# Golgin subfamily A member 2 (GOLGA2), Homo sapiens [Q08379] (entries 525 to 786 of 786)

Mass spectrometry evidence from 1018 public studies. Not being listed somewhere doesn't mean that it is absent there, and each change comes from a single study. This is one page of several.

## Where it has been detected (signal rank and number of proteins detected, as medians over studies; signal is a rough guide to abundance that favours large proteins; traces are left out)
* brain organoids (Homo sapiens with Oropouche virus) | no. 2600 of 5200 (1 study)
* hematopoietic stem cells | no. 2100 of 3500 (1 study)
* HEK293T cells (Homo sapiens with Severe acute respiratory syndrome coronavirus 2) | no. 2600 of 5200 (1 study)
* telencephalic organoids | no. 2800 of 5900 (1 study)
* PL-21 cells | no. 2800 of 5700 (1 study)
* adipocytes | no. 2000 of 3000 (1 study)
* Huh7 xenograft tumor (Homo sapiens with Mus musculus) | no. 2400 of 4400 (1 study)
* OKF6/TERT1 cells | no. 2300 of 4100 (1 study)
* KGN cells | no. 2300 of 4100 (3 studies, 1600 to 2400)
* mature monocyte-derived dendritic cells (Homo sapiens with human herpesvirus 2) | no. 2300 of 3800 (1 study)
* epidermis of skin equivalent | no. 2200 of 3700 (1 study)
* liver | no. 2600 of 4900 (13 studies, middle half 2300 to 2600)
* ECRF24 cells | no. 2100 of 3300 (1 study)
* SW48 cells | no. 2200 of 3400 (1 study)
* H1299 cells | no. 3200 of 7300 (3 studies, 2600 to 3200)
* AsPC-1 cells | no. 3100 of 6700 (1 study)
* SK-N-SH cells | no. 2200 of 3300 (1 study)
* MO3.13 cells | no. 2100 of 3100 (1 study)
* mature monocyte-derived dendritic cells | no. 2300 of 3800 (1 study)
* T2 cells | no. 2600 of 4700 (1 study)
* liver metastasis | no. 3100 of 7000 (1 study)
* bone marrow mesenchymal progenitor cells | no. 2200 of 3500 (1 study)
* H226 cells | no. 2100 of 3100 (1 study)
* skin mast cells | no. 2000 of 2900 (1 study)
* lung adenocarcinoma cells | no. 3200 of 7100 (2 studies, 1700 to 4700)
* NCI-H1650 cells | no. 2200 of 3300 (1 study)
* diffuse intrinsic pontine glioma cells | no. 2200 of 3300 (1 study)
* kidney organoids | no. 2500 of 4200 (1 study)
* JHOC-5 cells | no. 3200 of 6900 (2 studies, 3000 to 3300)
* Burkitt lymphoma tumor | no. 2700 of 4900 (1 study)
* neuroblastoma cells | no. 2400 of 3800 (1 study)
* H4 neuroglioma cells | no. 2200 of 3500 (1 study)
* honeycomb cyst airway | no. 2300 of 3500 (1 study)
* monocyte-derived mature dendritic cells (Homo sapiens with Human alphaherpesvirus 2) | no. 2400 of 3900 (1 study)
* NT2-D1 cells | no. 2700 of 5000 (1 study)
* ME-1 cells | no. 2900 of 5800 (1 study)
* KURAMOCHI cells | no. 2700 of 5100 (1 study)
* right atrium | no. 2800 of 5200 (2 studies, 2400 to 3200)
* dentate gyrus | no. 2700 of 4900 (1 study)
* Purkinje cells | no. 2300 of 3400 (1 study)
* RPTEC/TERT1 cells | no. 2500 of 4000 (1 study)
* iPSC-derived midbrain dopaminergic neurons | no. 3200 of 6800 (2 studies, 2000 to 4400)
* A1847 cells | no. 2600 of 4400 (1 study)
* 2102Ep cells | no. 2200 of 3200 (1 study)
* blood neutrophils | no. 2600 of 4300 (5 studies, 1300 to 2600)
* pancreatic cancer cell lines | no. 2300 of 3500 (1 study)
* pancreatic stroma | no. 2900 of 5300 (1 study)
* Expi293F cells | no. 2300 of 3400 (1 study)
* microglia | no. 3400 of 7200 (1 study)
* SeAx cells | no. 2300 of 3500 (1 study)
* memory T cells | no. 2900 of 5500 (1 study)
* Caki-2 cells | no. 2300 of 3300 (1 study)
* JeKo-1 cells | no. 3000 of 5500 (1 study)
* teratoma | no. 2300 of 3400 (1 study)
* placenta barrier model | no. 3400 of 7000 (1 study)
* T-REx-293 cells | no. 3400 of 7100 (2 studies, 3300 to 3600)
* BT40 cells | no. 2800 of 4600 (1 study)
* SK-N-BE(2)-C cells | no. 2800 of 4700 (1 study)
* monocyte-derived mature dendritic cells (Homo sapiens with Human alphaherpesvirus 1) | no. 2600 of 3900 (1 study)
* NCI-H2030 cells | no. 3100 of 5600 (2 studies, 2700 to 3500)
* CaOV3 cells | no. 2900 of 5000 (1 study)
* CD8+ CAR-T cells | no. 3300 of 6400 (1 study)
* left ventricle | no. 3300 of 6200 (3 studies, 870 to 4200)
* stem cell-derived cardiomyocyte aggregates | no. 2600 of 4000 (1 study)
* colorectal tumor | no. 3300 of 6100 (3 studies, 1100 to 3400)
* T cells | no. 2900 of 4800 (4 studies, 1900 to 3300)
* DU145 cells | no. 3300 of 6200 (2 studies, 3100 to 3500)
* OVSAHO cells | no. 3000 of 5000 (1 study)
* HEK293A cells | no. 2800 of 4400 (1 study)
* interventricular septum | no. 3100 of 5400 (1 study)
* naive T cells | no. 3100 of 5400 (1 study)
* SK-MEL-239 cells | no. 2900 of 4700 (1 study)
* Jurkat cells | no. 3600 of 6800 (11 studies, middle half 2600 to 3700)
* pancreatic stellate cells | no. 2800 of 4200 (1 study)
* iPSC-derived microglia | no. 3500 of 6700 (2 studies, 2700 to 4300)
* bronchoalveolar lavage fluid | no. 2900 of 4600 (1 study)
* iPSC-derived cardiomyocyte differentiation culture | no. 2900 of 4400 (1 study)
* nasal mucosa | no. 2700 of 4000 (1 study)
* SK-MEL-147 cells | no. 3900 of 8000 (1 study)
* brain | no. 3300 of 5700 (2 studies, 3100 to 3500)
* leukemic stem/progenitor cells | no. 3900 of 7800 (1 study)
* SEM cells | no. 4000 of 8100 (1 study)
* left atrium | no. 3200 of 5300 (1 study)
* MEG-01 cells | no. 3800 of 7300 (2 studies, 3700 to 3800)
* patient-derived glioblastoma cells | no. 2800 of 4100 (1 study)
* UM-UC-3 cells | no. 3200 of 5200 (1 study)
* ES-2 cells | no. 3100 of 4800 (1 study)
* limbal epithelial stem cells | no. 2900 of 4100 (1 study)
* 143B cells | no. 3000 of 4500 (1 study)
* tonsil | no. 3200 of 5000 (1 study)
* BE(2)-C cells | no. 3900 of 7400 (1 study)
* white matter | no. 3800 of 6900 (1 study)
* IGROV1 cells | no. 3300 of 5200 (1 study)
* cultured adipocytes | no. 3600 of 6000 (1 study)
* vertebra | no. 3500 of 5700 (1 study)
* CD4+CCR6- T cells | no. 3300 of 5000 (1 study)
* AGS cells | no. 3500 of 5300 (3 studies, 2300 to 3500)
* CD4+ CAR-T cells | no. 3500 of 5100 (1 study)
* mobilized peripheral blood CD34+ cells | no. 4700 of 8300 (1 study)
* HEL cells | no. 3800 of 5500 (1 study)
* HEK293 Flp-In cells | no. 5000 of 8400 (1 study)
* hippocampal graft (Homo sapiens with Mus musculus) | no. 5000 of 7600 (1 study)

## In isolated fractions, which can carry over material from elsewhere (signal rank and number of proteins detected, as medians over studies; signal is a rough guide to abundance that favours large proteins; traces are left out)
* K562 cells, lysosomes | no. 120 of 3700 (1 study)
* A549 cells, early endosomes (Homo sapiens with Influenza A virus) | no. 260 of 7400 (1 study)
* fibroblasts, organelles | no. 270 of 6700 (1 study)
* fibroblasts, organelles (Homo sapiens with Murine respirovirus) | no. 280 of 6700 (1 study)
* PC-3 cells, membranes | no. 360 of 4600 (1 study)
* K562 cells, lysosomal insoluble fraction | no. 380 of 3600 (1 study)
* U2OS cells, microtubule-enriched residue | no. 390 of 2800 (1 study)
* retinal pigment epithelium, mitochondria-enriched fraction | no. 530 of 4100 (1 study)
* RPE1 cells, chromatin | no. 590 of 4600 (1 study)
* HEK293T cells, microsomes | no. 720 of 6400 (1 study)
* fibroblasts, nucleus (Homo sapiens with Murine respirovirus) | no. 830 of 6600 (1 study)
* fibroblasts, nucleus | no. 850 of 6600 (1 study)
* HEK293T cells, REEP5-positive ER membrane vesicles | no. 660 of 3700 (1 study)
* Huh7 cells, cytoplasm | no. 900 of 5700 (1 study)
* HEK293 cells, mitochondria | no. 840 of 4900 (2 studies, 520 to 1200)
* MCF-12F cells, mitochondria | no. 560 of 2100 (1 study)
* glioblastoma cells, mitochondria-associated membranes | no. 1100 of 7500 (1 study)
* K562 cells, NP-40-soluble fraction | no. 930 of 5400 (1 study)
* rhabdomyosarcoma cells, membranes | no. 930 of 4500 (1 study)
* foreskin fibroblasts, nucleus | no. 960 of 4500 (1 study)
* fetal cortex cerebroids, soluble ECM fraction | no. 820 of 2800 (1 study)
* engineered vascular tissue, ECM-enriched extract (guanidine) | no. 1500 of 7800 (1 study)
* engineered vascular tissue, soluble extract | no. 1500 of 8100 (1 study)
* Huh7 cells, nucleus | no. 1200 of 4200 (1 study)
* HEK293F cells, nucleus | no. 1400 of 5100 (1 study)
* fibroblasts, cytosol | no. 1700 of 6100 (1 study)
* A549 cells, late endosomes (Homo sapiens with Influenza A virus) | no. 2000 of 7200 (1 study)

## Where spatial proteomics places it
* Golgi apparatus, including endosome and lysosome | HCC827 cells, MCF7 cells, NCI-H322 cells, U251 cells
* golgi apparatus | liver, HEK293 cells, SGBS adipocytes, CFBE41o- cells
* cytoplasm | MRC-5 cells, fibroblasts

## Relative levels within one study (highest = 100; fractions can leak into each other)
* HCC1419 cells 100, T47D cells 66, BT-20 cells 54, MCF7 cells 52, down to CAL-51 cells 40
* HCC1937 cells 100, BT-549 cells 77, HCC1599 cells 76, MDA-MB-231 cells 73, down to MDA-MB-453 cells 47
* Mono-Mac-6 cells 100, MM6 cells 88, THP-1 cells 86, MOLM-13 cells 73, down to ME-1 cells 35
* G-361 cells 100, RPMI-7951 cells 69, SH-4 cells 46, SK-MEL-1 cells 45, down to SK-MEL-3 cells 38
* KOPN-8 cells 100, COG-LL-402h cells 94, MOLT-17 cells 92, COG-LL-356h cells 79, down to HPB-ALL cells 38
* CAL-33 cells 100, SK-N-AS cells 60, HEK293T cells 43, Jurkat cells 40
* MCF7 cells 100, K562 cells 98, BLM cells 64, A431 cells 62, down to SK-MEL-147 cells 35
* HPAC cells 100, Panc 10.05 cells 92, PANC-1 cells 65, MIA PaCa-2 cells 56, down to AsPC-1 cells 36
* GIN28 cells 100, GIN8 cells 43, astrocytes 39
* GIN28 cells membranes 100, GIN8 cells membranes 73, GIN31 cells membranes 61, astrocytes membranes 30
* SK-OV-3 cells 100, NIH:OVCAR-3 cells 89, KURAMOCHI cells 77, CaOV3 cells 67, down to IGROV1 cells 48
* K562 cells 100, MOLM-16 cells 55, NOMO-1 cells 46
* fractions of HEK293T cells: microsomes 100, REEP5-positive ER membrane vesicles 81, whole 29
* fractions of HEK293T cells: microsomes 100, SEC61b-positive ER membrane vesicles 66, whole 45

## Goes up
* human A549 cells; NS1 G184R vs NS1 G184 virus (F103/M106 background): 1.6x (n=6)
* human A549 cells; NS1 G184R vs NS1 G184 virus (dsRNA-binding mutant, F103/M106 background): 1.6x (n=6)
* ascending colon biopsies from pediatric patients; ulcerative colitis affected area vs control: 1.6x (n=30)
* primary B cells isolated from human peripheral blood and cultured; EBV infection (28 days) vs uninfected: 1.5x (n=3)
* surgically resected breast tissue from patients with triple-negative breast cancer; triple-negative breast tumor vs matched adjacent non-tumor tissue: 1.7x (n=9)
* human BT-549 breast cancer cells vs human MCF-10A breast epithelial cells; BT-549 triple-negative breast cancer cells vs non-tumorigenic MCF-10A cells: 2.3x (n=9)
* human clear cell renal cell carcinoma (ccRCC) cell line cells; STBD1 siRNA knockdown vs control siRNA: 1.6x (n=3)
* brain microvessels isolated from post-mortem human cortex; development group (neonates and infants) vs children and adults: 2.7x (n=10)
* embryoid bodies differentiated from human HS980 embryonic stem cells vs human HS980 embryonic stem cells; embryoid body differentiation vs undifferentiated stem cells: 1.3x (n=3)
* human NCI-H1299 lung adenocarcinoma cells; PFN1 overexpression vs empty vector: 1.7x (n=3)
* human HAP1 cells; NAA35 knockout vs wild type: 3.1x (n=4)
* urea-soluble insoluble fraction of human HEK293 cells transfected with huntingtin exon 1 constructs; Httex1 72Q-GFP vs GFP alone: 7.8x (n=3)
* human HEK293T cells; POMGNT1 knockout vs wild type: 1.5x (n=5)
* human HEK293T cells; MARCHF6 knockout vs non-targeting control: 1.6x (n=3)
* human induced pluripotent stem cells undergoing hepatogenic differentiation; day 12 of hepatogenic differentiation vs day 0 undifferentiated: 2.2x (n=4)
* human induced pluripotent stem cells undergoing hepatogenic differentiation; day 12 of HC3X differentiation vs day 0 undifferentiated: 1.7x (n=4)
* human induced pluripotent stem cells undergoing hepatogenic differentiation; day 20 of HC3X differentiation vs day 0 undifferentiated: 1.5x (n=4)
* human HL-60 acute myeloid leukemia cells; venetoclax-azacitidine resistant subline vs parental: 1.5x (n=4)
* human HT-29 colorectal adenocarcinoma cells; 25 µM mitragynine (24 h) vs DMSO vehicle: 2x (n=5)
* human HT-29 colorectal adenocarcinoma cells; 50 µM mitragynine (24 h) vs DMSO vehicle: 3x (n=5)
* human imBMEP-A immortalized bone marrow erythroid progenitor cells; day 7 vs day 0 of differentiation: 2.4x (n=8)
* induced hepatocytes differentiated from human iPSCs in culture vs human induced pluripotent stem cells; induced hepatocytes vs iPSCs, both control: 1.9x (n=5)
* human induced pluripotent stem cells differentiated into keratinocytes in culture; day 17 of differentiation vs day 0: 2.2x (n=5)
* human KOLF2.1J iPSCs differentiated into neurons in culture; day 7 of neuronal differentiation vs undifferentiated iPSCs: 1.6x (n=5)
* human NGN3-inducible iPSC-derived neurons (NGN3m line) differentiated in culture; day 5 vs day 0 of doxycycline-induced NGN3 differentiation: 1.5x (n=3)
* human NGN3-inducible iPSC-derived neurons (NGN3m line) differentiated in culture; day 5 vs day 3 of doxycycline-induced NGN3 differentiation: 1.6x (n=3)
* human Ff-I01 iPSCs differentiated into hepatocyte-like cells in 2D culture; day 4 of differentiation vs day 0 iPSCs: 1.8x (n=2)
* human Ff-I01 iPSCs differentiated into hepatocyte-like cells in 2D culture; day 7 of differentiation vs day 0 iPSCs: 2.4x (n=3)
* human Ff-I01 iPSCs differentiated into hepatocyte-like cells in 2D culture; day 9 of differentiation vs day 0 iPSCs: 1.9x (n=3)
* human Ff-I01 iPSCs differentiated into hepatocyte-like cells in 2D culture; day 11 of differentiation vs day 0 iPSCs: 2.9x (n=3); this study has 3 more such comparisons
* human K562 cells with SNORD127 gene inactivated; PMA vs untreated, in SNORD127-inactivated cells: 1.7x (n=3)
* human K562 cells with SNORD98 gene inactivated; PMA vs untreated, in SNORD98-inactivated cells: 1.6x (n=4)
* human K562 leukemia cells; CDS2 knockout vs control sgRNA: 1.5x (n=4)
* immortalized human KM155C25 skeletal muscle satellite cells; differentiation day 3 (72 h) vs proliferating myoblasts (day -1): 1.5x (n=3)
* immortalized human KM155C25 skeletal muscle satellite cells; differentiation day 4 (96 h) vs proliferating myoblasts (day -1): 1.7x (n=3)
* human LNCaP cells grown in charcoal-stripped serum medium; 10 nM R1881 vs ethanol vehicle: 2.2x (n=3)
* human LUHMES cells differentiated towards neurons in culture; day 15 of differentiation vs day 0, wild type: 2.2x (n=3)
* human MCF10A cells; TGF-β1 (10 days) vs untreated: 1.4x (n=2)
* human MCF-7 breast cancer cells; FGF2 (24 h) vs control: 2x (n=3)
* human MCF-7 breast cancer cells; FGF4 (24 h) vs control: 1.6x (n=3)
* human MCF7 breast cancer cells; STARD7 shRNA knockdown vs control shRNA: 1.5x (n=3)
* human MCF7 breast cancer cells; tamoxifen-resistant (TAMR) vs parental, both serum-starved and unstimulated: 2.1x (n=3)
* human MCF7 breast cancer cells; tamoxifen-resistant (TAMR) cells with 4-hydroxytamoxifen vs parental cells in normal medium: 1.7x (n=3)
* human MDA-MB-231 breast cancer cells; palbociclib (7 days) vs DMSO, in serum-containing medium: 1.4x (n=2)
* human MDA-MB-231 breast cancer cells vs human MCF-10A breast epithelial cells; MDA-MB-231 triple-negative breast cancer cells vs non-tumorigenic MCF-10A cells: 1.8x (n=9)
* monocyte-derived myeloid cells from healthy human blood donors; CAF-induced MDSC vs immature dendritic cells: 1.7x (n=3)
* human OMM2.5 uveal melanoma cells expressing Cas9 with a doxycycline-inducible CDS2 sgRNA; doxycycline-induced CDS2 knockout vs DMSO vehicle: 1.4x (n=3)
* human PC-3 prostate cancer cells; long-term zinc treatment vs untreated: 1.8x (n=3)
* human SH-SY5Y neuroblastoma cells; retinoic acid in 10% FBS for 6 days vs undifferentiated: 2.1x (n=3)
* human SH-SY5Y neuroblastoma cells; retinoic acid then retinoic acid plus TPA in 10% FBS for 6 days vs undifferentiated: 1.7x (n=3)
* human SH-SY5Y neuroblastoma cells; retinoic acid in 3% FBS for 6 days vs undifferentiated: 1.7x (n=3)
* full-thickness skin biopsies from leg wounds of healthy older adults; 2 days after wounding vs 1 day after wounding: 1.3x (n=14)
* human SKOV3-IP1 ovarian cancer cells; 500 nM decitabine vs untreated: 2x (n=3)
* human SW620 colorectal cancer cells; oxaliplatin vs untreated, both with OGT knockdown: 3.1x (n=3)
* human U-2 OS osteosarcoma cells; CPSF6 knockdown vs non-silencing control, both at 39 °C: 1.5x (n=4)
* human VCaP prostate cancer cells after 2 days in hormone-deprived medium; 1 nM R1881 for 28 h vs DMSO: 1.6x (n=3)

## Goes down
* human A549 cells; PR8 virus with NS1 F103/M106 infection vs mock: 1.5x (n=6)
* human CHLA-10 Ewing sarcoma cells with doxycycline-inducible EWSR1-FLI1 shRNA; doxycycline-induced EWSR1-FLI1 knockdown vs untreated: 1.6x (n=3)
* human HEK293 cells; MRPS31 knockout vs wild type: 1.6x (n=4)
* human HEK293T cells; MG132 vs DMSO in cysteine-free medium: 1.5x (n=4)
* hepatic progenitor cells (day 9 of differentiation) derived from human embryonic stem cells; HNF4A DNA-binding domain deletion vs wild type, at day 9: 2.6x (n=4)
* hepatic progenitor cells (day 9 of differentiation) derived from human embryonic stem cells; HNF4A SUMO consensus motif mutant (K365R, D367A) vs wild type, at day 9: 7.1x (n=4)
* H9 human embryonic stem cells differentiating into induced neurons by NGN2 induction; day 4 vs day 0 of neuronal differentiation: 1.4x (n=2)
* H9 human embryonic stem cells differentiating into induced neurons by NGN2 induction; day 6 vs day 0 of neuronal differentiation: 1.4x (n=2)
* human K562 chronic myeloid leukemia cells and their imatinib-resistant derivative ImR; imatinib-resistant ImR vs parental K562, both drug-free: 1.3x (n=4)
* human LNCaP prostate cancer cells vs human RWPE-1 benign prostate epithelial cells; LNCaP prostate cancer cells vs benign RWPE-1 cells, both in MEM: 2.2x (n=3)
* human MDA-MB-231 breast cancer cells; actinomycin D (18 h) vs untreated: 1.7x (n=5)
* primary human monocyte-derived macrophages differentiated in vitro from blood CD14+ monocytes; M2c (M-CSF, then IL-10) vs M1 (GM-CSF, then LPS and IFN-γ): 3.2x (n=4)
* human PaTu-8902 pancreatic cancer cells; 5 uM brequinar (7 days) vs DMSO: 1.6x (n=3)
* laser-microdissected cells from formalin-fixed prostate tissue of a patient with signet ring cell carcinoma; signet ring carcinoma cells vs non-cancerous epithelial cells: 1.7x (n=3)
* human RPE1 cells arrested in G1 with palbociclib; enlarged cells vs contact-inhibited cells, both in palbociclib for 6 days: 1.3x (n=3)
* chromatin fraction of human U2OS cells; H2O2 (60 min) vs untreated: 1.6x (n=4)

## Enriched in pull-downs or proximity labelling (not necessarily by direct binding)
* streptavidin pull-downs from human cells expressing miniTurbo-OPTN-GFP; biotin labeling vs no biotin, both after bafilomycin A1 pretreatment: 4.9x (n=4)
* streptavidin pull-downs from human cultured cells expressing BirA*-Flag fusions; PHB2-BirA*-Flag pull-down vs BirA*-Flag alone: 3.6x (n=3)
* lysosome immunoprecipitates (LysoIP, HA-tagged) from patient-derived glioblastoma stem-like cells vs FLAG-tag control immunoprecipitates from patient-derived glioblastoma stem-like cells; HA lysosome IP vs FLAG control IP, both DMSO-treated: 11x (n=4)
* lysosome immunoprecipitates (LysoIP, HA-tagged) from patient-derived glioblastoma stem-like cells vs FLAG-tag control immunoprecipitates from patient-derived glioblastoma stem-like cells; HA lysosome IP vs FLAG control IP, both mepazine-treated: 24x (n=4)
* anti-FLAG pull-downs from human HEK293 cells; FLAG-ACAD11 pull-down vs empty vector control pull-down: 3.1x (n=5)
* anti-Drp1 nanotrap and GFP-Trap pull-downs from soluble lysates of human HEK293 cells; Drp1 nanotrap D7 pull-down vs GFP-Trap control: 2.4x (n=3)
* antibody-guided proximity-labeling pull-downs from human HEK293T cells; anti-SSBP1 antibody vs control IgG: quantified only in SSBP1 antibody (n=3)
* anti-FLAG pull-downs from human HEK293T cells; FLAG-SCRIB pull-down vs control pull-down: quantified only in SCRIB bait (n=9)
* human 293T cells expressing APEX2 alone or APEX2-tagged ER exit site components; APEX2-SEC12 vs APEX2 alone, in TECPR2 mutant cells: 2.3x (n=4)
* human 293T cells expressing APEX2 alone or APEX2-tagged ER exit site components; APEX2-SEC16A vs APEX2 alone, in TECPR2 mutant cells: 6.3x (n=4)
* human 293T cells expressing APEX2 alone or APEX2-tagged ER exit site components; APEX2-SEC23A vs APEX2 alone, in TECPR2 mutant cells: 9x (n=4)
* human 293T cells expressing APEX2 alone or APEX2-tagged ER exit site components; APEX2-SEC23B vs APEX2 alone, in TECPR2 mutant cells: 4.4x (n=4); this study has 4 more such comparisons
* anti-GFP pull-downs from human HEK293T cells transfected with GFP constructs; BBS6-GFP pull-down vs GFP alone: quantified only in BBS6 bait (n=4)
* streptavidin pull-downs of biotinylated proteins from human Jurkat T cells; Kv1.3-TurboID fusion pull-down vs non-TurboID control pull-down: quantified only in Kv1.3-TurboID (n=3)
* streptavidin pull-downs of biotinylated proteins from human MRC-5/hTERT lung fibroblasts expressing TurboID fusions; IFNAR1-TurboID vs Lyn11-GFP-TurboID, both with IFN-α2 for 20 min: quantified only in IFNAR1 20 min (n=3)
* streptavidin pull-downs of biotinylated proteins from human MRC-5/hTERT lung fibroblasts expressing TurboID fusions; IFNAR1-TurboID vs Lyn11-GFP-TurboID, both with IFN-α2 for 60 min: quantified only in IFNAR1 60 min (n=3)
* streptavidin pull-downs of biotinylated proteins from human MRC-5/hTERT lung fibroblasts expressing TurboID fusions; TYK2-TurboID vs TurboID-GFP-NES, both with IFN-α2 for 20 min: quantified only in TYK2 20 min (n=3)
* anti-MFN2 immunoprecipitations from human MShef11 embryonic stem cells vs anti-IgG control immunoprecipitations from human MShef11 embryonic stem cells; MFN2 pull-down vs IgG control pull-down, in wild-type cells: 3.4x (n=3)
* streptavidin pull-downs of biotinylated proteins from human RKO cells expressing TurboID-TRIM52 vs streptavidin pull-downs of biotinylated proteins from human RKO cells expressing TurboID-EGFP; TurboID-TRIM52 pull-down vs TurboID-EGFP pull-down, both untreated: 5.1x (n=3)
* nucleic acid affinity pull-downs from lysates of human THP-1 cells; poly(I:C) vs poly(C): quantified only in poly(I:C) (n=4)
* anti-telomere-factor ChIP pull-downs of crosslinked chromatin from human U2OS cells; ZBTB48 ChIP vs IgG ChIP: 230x (n=4)

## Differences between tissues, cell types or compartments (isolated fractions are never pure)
* Homo sapiens A549 cells; late vs early endosomes, infected without amphotericin B: 12x lower (n=3)
* Homo sapiens; cancer-associated fibroblasts vs cancer cell lines: 2.1x higher (n=3)
* Homo sapiens CD4+ T cells; membrane/organelle fraction vs cytosol, resting cells: 5.6x higher (n=3)
* Homo sapiens; fibroblasts vs embryonic stem cells: 1.9x higher (n=3)
* Homo sapiens; fibroblasts vs iPSCs: 1.5x higher (n=3)
* Homo sapiens; foreskin fibroblasts vs H9 embryonic stem cells: 1.4x higher (n=3)
* Homo sapiens; foreskin fibroblasts vs HS980 embryonic stem cells: 1.4x higher (n=3)
* Homo sapiens foreskin fibroblasts; nuclear vs cytoplasmic fraction, mock-infected: 4.2x higher (n=3)
* Homo sapiens HEK293F cells; nuclear fraction vs cytoplasmic fraction: 8x higher (n=4)
* human HEK293T cells expressing cleavable epitope-tagged REEP5; microsomes vs cell lysate: 3.1x higher (n=3)
* human HEK293T cells expressing cleavable epitope-tagged SEC61b; microsomes vs cell lysate: 2.1x higher (n=3)
* Homo sapiens; hiPS cells vs HEK293 cells, both carrying inducible KRAB-dCas9: 2.1x higher (n=3)
* extracellular vesicles from conditioned medium of human Jurkat cells; 30,000 g pellet vs 10,000 g pellet: 2.4x lower (n=3)
* Homo sapiens; hSYN1::dTomato+ neurons vs SOX2::EGFP+ progenitors at day 40: 1.5x higher (n=3)
* Homo sapiens; hSYN1::dTomato+ neurons vs SOX2::EGFP+ progenitors at day 120: 1.3x higher (n=3)

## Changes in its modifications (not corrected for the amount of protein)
* S126 phosphorylation (Q08379): human retinal pigment epithelial cells; okadaic acid vs untreated: 1.8x higher (n=3)
* S273 phosphorylation (Q08379): human cardiac myocytes (HCM) in culture; 10% serum (10 min) vs untreated: 2.3x higher (n=4)
* S37 phosphorylation (Q08379): human DLD-1 cells; 10% serum (10 min) vs untreated: 1.8x lower (n=4)
* S37 phosphorylation (Q08379): human OVCAR5 ovarian cancer cells; cisplatin for 24 h vs untreated, V5 control cells: quantified only in V5 untreated (n=4)
* S438 phosphorylation (Q08379): human pancreatic ductal adenocarcinoma cells; copanlisib (24 h) vs vehicle control (24 h): 2x lower (n=3)
* S438 phosphorylation (Q08379): human pancreatic ductal adenocarcinoma cells; copanlisib plus subasumstat (24 h) vs vehicle control (24 h): 1.9x lower (n=3)
* S981 phosphorylation (Q08379): human cardiac myocytes (HCM) in culture; 10% serum (10 min) vs untreated: 1.6x lower (n=4)
* Y174 phosphotyrosine (Q08379): human TMD8 lymphoma cells expressing BTK; pirtobrutinib vs DMSO in BTK L528W cells: 2x lower (n=3)